# CORO7 Coronin-7 in Bos taurus [Q0V8F1]

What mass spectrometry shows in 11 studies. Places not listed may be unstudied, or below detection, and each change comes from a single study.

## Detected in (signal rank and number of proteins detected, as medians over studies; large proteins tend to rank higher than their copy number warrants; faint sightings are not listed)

  peripheral blood lymphocytes	#400 of 1900 (1 study)
  milk somatic cells	#640 of 1500 (1 study)
  kidney	#1500 of 5200 (1 study)
  submandibular gland	#1400 of 3100 (1 study)
  testis	#1800 of 4400 (1 study)
  arcuate nucleus	#2100 of 4300 (1 study)
  MDBK cells	#1900 of 3100 (1 study)
  MDBK cells (Bos taurus with Caprine alphaherpesvirus 1)	#1900 of 3100 (1 study)
  myoblasts	#2500 of 4800 (1 study)
  anterior pituitary	#2400 of 3800 (1 study)
  granulosa cells	#2500 of 4100 (1 study)

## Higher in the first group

  heat inactivation after EV depletion vs no heat inactivation [small extracellular vesicles isolated by ultracentrifugation from foetal bovine serum]: 2.4× (n=3)
  heat inactivation after EV depletion vs heat inactivation before EV depletion [small extracellular vesicles isolated by ultracentrifugation from foetal bovine serum]: 2× (n=3)